VIT_15s0046g02010 (Mitogen-activated protein kinase), Vitis vinifera

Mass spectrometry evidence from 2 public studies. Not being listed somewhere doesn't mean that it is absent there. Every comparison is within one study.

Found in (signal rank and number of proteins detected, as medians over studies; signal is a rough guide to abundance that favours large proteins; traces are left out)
berry mesocarp — #910 of 1400 (1 study)
young leaf — #1400 of 2400 (1 study)
young leaf (Vitis vinifera with Grapevine red blotch virus) — #1400 of 2400 (1 study)
leaf (Vitis vinifera with Grapevine red blotch virus) — #1400 of 2400 (1 study)
leaf — #1400 of 2300 (1 study)
leaf petiole (Vitis vinifera with Grapevine red blotch virus) — #2000 of 4000 (1 study)
leaf petiole — #2300 of 3900 (1 study)

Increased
veraison vs pre-veraison, in berry mesocarp of Niagara Rosada grapevine: 1.7x (n=3)
post-veraison vs pre-veraison, in berry mesocarp of Niagara Rosada grapevine: 1.9x (n=3)